# Cell-free culture medium incubated for 48 hours as a control for mouse CD8+ T cell cultures

Medium with no cells was incubated for 48 hours alongside cultures of activated mouse OT-I CD8+ T cells. It is the reference for how the medium looks at the end of the culture period without any cellular uptake or secretion. Metabolites were measured with a targeted panel after protein removal.

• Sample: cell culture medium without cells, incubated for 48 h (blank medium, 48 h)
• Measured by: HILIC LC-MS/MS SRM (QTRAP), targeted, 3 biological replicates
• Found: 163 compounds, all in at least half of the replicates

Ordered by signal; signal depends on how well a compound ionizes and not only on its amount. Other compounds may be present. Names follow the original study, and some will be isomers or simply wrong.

• Lactic acid
• Nicotinamide
• Leucine or Isoleucine
• Arginine
• Glutamine
• Glutamic acid
• Urea
• Histidine
• Aspartic acid
• Cystine
• Asparagine
• Serine
• Pyridoxine
• Hydroxyproline
• Phenylalanine
• Creatinine
• Threonine
• Biotin
• Citric acid or Isocitric acid
• Methylhistidine
• Guanidinosuccinic acid
• Pyroglutamic acid
• N6-Acetyllysine
• Pantothenic acid
• Methionine
• Proline
• Ornithine
• Citric acid
• Lysine
• N-Acetylglutamic acid
• Maleic acid
• Fumaric acid
• 2-Oxoisovaleric acid
• Malic acid
• Orotic acid
• Carnitine
• Glycerophosphocholine
• Methylmalonic acid
• Citrulline
• N-Acetylornithine
• Alanine
• Creatine
• Thiamine
• Succinic acid
• N-Acetylglutamine
• Tryptophan
• Sarcosine
• Xanthine
• Methylnicotinamide
• Valine
• Allantoin
• Dihydroorotic acid
• Glucosamine
• Methionine sulfoxide
• Dimethylarginine
• 2-Hydroxyglutaric acid
• Hypoxanthine
• 1-Pyrroline-5-carboxylic acid
• dTMP
• 4-Hydroxybenzoic acid
• dGDP
• ADP
• GMP
• Tyrosine
• Ribose phosphate
• Citramalic acid
• 3-Methylphenylacetic acid
• Cysteine
• Aconitic acid
• Shikimic acid
• Thymine
• Glucose
• Imidazoleacetic acid
• Hydroxyphenylacetic acid
• Uric acid
• 1,3-Bisphosphoglyceric acid
• UDP-glucose
• Riboflavin
• Cytidine
• Quinolinic acid
• UDP-N-acetylglucosamine
• Imidazole
• 2-Isopropylmalic acid
• Glyceric acid
• Ethanolamine
• Acetylphosphate
• myo-Inositol
• Folic acid
• Pyrophosphate
• Purine
• Citraconic acid
• S-Ribosylhomocysteine
• Aminoadipic acid
• Oxaloacetic acid
• Uridine
• Argininosuccinic acid
• Shikimate 3-phosphate
• ATP
• Isocitric acid
• Cystathionine
• Adenine
• S-Methylcysteine
• Uracil
• O-Acetylserine
• Pyruvic acid
• Xanthurenic acid
• Indole
• Indole-3-carboxylic acid
• Glucose 1-phosphate
• Octulose phosphate
• Phosphoenolpyruvic acid
• Ascorbic acid
• Taurine
• Nicotinic acid
• Anthranilic acid
• 2-Oxobutanoic acid
• Homocysteine
• 4-Aminobenzoic acid
• Kynurenine
• Acetoacetic acid
• Glycine
• Octulose 1,8-bisphosphate
• Glutathione
• N-Carbamoylaspartic acid
• 7-Methylguanosine
• Homoserine
• 6-Phosphogluconic acid
• CMP
• Fructose 1,6-bisphosphate
• 5'-Methylthioadenosine
• Inosine
• FMN
• Trehalose 6-phosphate
• Fructose 6-phosphate
• N-Acetylalanine
• Deoxyguanosine
• Spermidine
• Guanosine
• GABA
• Carbamoyl phosphate
• Phenyllactic acid
• NMN
• 3-Methylthiopropionic acid
• Cytosine
• Cholesterol sulfate
• Atrolactic acid
• Hydroxyisocaproic acid
• dUMP
• GTP
• 1-Methyladenosine
• Farnesyl pyrophosphate
• Adenosine
• Prephenic acid
• Deoxyuridine
• S-Adenosylmethioninamine
• 2-Oxohexanoic acid
• Coenzyme A
• 5-Methyltetrahydrofolic acid
• Deoxyadenosine
• Histidinol
• Glucosamine 1-phosphate
• Deoxyinosine
• Acadesine

Amino acids and vitamins from the medium formulation dominate, led by leucine/isoleucine, arginine, glutamine, nicotinamide and pyridoxine. Lactate, urea and creatinine most likely come from added serum. Signal strength depends on how well each compound ionizes, which is why glucose sits well down the list.